**HADHB (Trifunctional enzyme subunit beta, mitochondrial), Sus scrofa**

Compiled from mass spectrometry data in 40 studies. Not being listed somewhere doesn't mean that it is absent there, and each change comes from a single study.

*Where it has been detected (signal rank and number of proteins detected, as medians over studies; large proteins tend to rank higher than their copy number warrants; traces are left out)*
- left ventricle — #23 of 5000 (1 study)
- right ventricle — #27 of 5000 (1 study)
- left atrium — #67 of 5200 (1 study)
- right atrium — #71 of 5200 (1 study)
- heart left ventricle — #64 of 2400 (2 studies, 55 to 72)
- heart — #82 of 2400 (1 study)
- kidney — #99 of 3300 (1 study)
- anterior pituitary cells — #140 of 6400 (1 study)
- pituitary gland — #160 of 6400 (1 study)
- heart — #82 of 1400 (1 study)
- longissimus dorsi muscle — #190 of 5100 (1 study)
- granulosa cells — #190 of 3700 (2 studies, 140 to 250)
- liver — #210 of 3700 (2 studies, 190 to 230)
- pancreatic ductal organoids — #320 of 8300 (1 study)
- sperm — #140 of 1500 (2 studies, 120 to 170)
- proximal colon — #240 of 3500 (1 study)
- vocal fold — #170 of 1600 (1 study)
- jejunum — #250 of 3500 (1 study)
- sperm — #180 of 1700 (1 study)
- distal colon — #260 of 3200 (1 study)
- bladder urothelium — #110 of 490 (1 study)
- skeletal muscle — #220 of 1900 (2 studies, 200 to 250)
- ileum — #310 of 3300 (1 study)
- stomach pylorus — #310 of 3000 (1 study)
- pancreas — #460 of 6500 (2 studies, 200 to 730)
- stomach fundus — #280 of 2400 (1 study)
- lung — #390 of 4600 (1 study)
- lung — #460 of 4200 (2 studies, 340 to 580)
- caudate nucleus — #520 of 5100 (1 study)
- cecum — #440 of 3500 (1 study)
- peripheral blood mononuclear cells — #430 of 2800 (1 study)
- endometrium — #600 of 5100 (1 study)
- glomerulus — #320 of 1400 (1 study)
- cerebral cortex — #630 of 4600 (1 study)
- lung lower lobe — #540 of 3200 (1 study)
- small intestine submucosa — #370 of 1300 (1 study)
- jejunum — #370 of 1300 (1 study)
- lung upper lobe — #570 of 2900 (1 study)
- IPEC-J2 cells — #520 of 2000 (1 study)
- duodenum — #680 of 3500 (1 study)
- airway leukocytes — #600 of 2400 (1 study)
- IPEC-J2 cells (Sus scrofa with Salmonella enterica) — #610 of 2100 (1 study)
- oocytes — #660 of 1700 (1 study)
- jejunum (Sus scrofa domesticus with Porcine epidemic diarrhea virus) — #600 of 1300 (1 study)
- breast — #840 of 2200 (1 study)
- artery — #850 of 2100 (1 study)
- fermented sausage (Sus scrofa with Lactococcus lactis) — #980 of 1900 (1 study)

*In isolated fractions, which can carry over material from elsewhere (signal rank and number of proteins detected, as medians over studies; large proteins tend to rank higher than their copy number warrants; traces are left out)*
- liver, microsomes — #130 of 1800 (1 study)
- liver, microsomes — #210 of 1600 (1 study)
- gastric parietal cells, stimulation-associated vesicles — #500 of 2400 (1 study)
- gastric parietal cells, tubulovesicles — #650 of 2400 (1 study)
- artery, decellularized extracellular matrix — #660 of 2400 (1 study)

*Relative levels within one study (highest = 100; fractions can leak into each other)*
- left ventricle 100, right ventricle 86, right atrium 48, left atrium 46

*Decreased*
- backfat of Ningxiang barrow pigs; 240 days vs 60 days of age: 1.4-fold (n=3)
- backfat of Ningxiang barrow pigs; 360 days vs 60 days of age: 1.4-fold (n=3)
- jejunum of 7-day-old piglets; PEDV infection vs uninfected control: 2.1-fold (n=7)
- longissimus dorsi muscle of small-body Lijiang pigs; 6 months vs 0 months old, small-body Lijiang pigs: 1.7-fold (n=3)
- skeletal muscle (tibialis cranialis) of 3.5-month-old pigs; Duchenne muscular dystrophy model (DMD exon 52 deletion) vs wild type: 2.4-fold (n=3)

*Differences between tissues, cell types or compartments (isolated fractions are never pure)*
- heart tissue biopsies of pigs; right atrium vs right ventricle: 1.8-fold lower (n=3)